Chlamydomonas reinhardtii CHLRE_17g697450v5 (Eukaryotic translation initiation factor 3 subunit L)

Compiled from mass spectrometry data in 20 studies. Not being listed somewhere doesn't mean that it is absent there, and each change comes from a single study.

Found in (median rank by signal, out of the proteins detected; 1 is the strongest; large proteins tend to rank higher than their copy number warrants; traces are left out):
• cultured cells [#640 of 2600 (18 studies, middle half 580 to 780)]

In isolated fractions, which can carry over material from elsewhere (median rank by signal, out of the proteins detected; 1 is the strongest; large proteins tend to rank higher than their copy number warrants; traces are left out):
• cultured cells, membranes [#110 of 1800 (1 study)]
• cultured cells, thylakoids [#500 of 2200 (1 study)]